## XP_020936354.1, phosphorylase b kinase regulatory subunit alpha, skeletal muscle isoform isoform X5 in Sus scrofa

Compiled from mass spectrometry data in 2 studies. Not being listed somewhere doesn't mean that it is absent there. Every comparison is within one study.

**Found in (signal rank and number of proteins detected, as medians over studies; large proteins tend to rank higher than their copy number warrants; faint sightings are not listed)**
- triceps brachii muscle — rank 100 of 950 (1 study)
- biceps femoris muscle — rank 100 of 910 (1 study)
- skeletal muscle (upper arm) — rank 460 of 1600 (1 study)
- skeletal muscle — rank 490 of 1800 (2 studies, 310 to 680)
- skeletal muscle (thigh) — rank 490 of 1700 (1 study)

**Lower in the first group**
- DMD exon 52 deletion vs wild type, younger than 1 week [skeletal muscle of domestic pigs]: 6-fold (n=4)
- DMD exon 52 deletion vs wild type, 4 months old [skeletal muscle of domestic pigs]: 3.3-fold (n=4)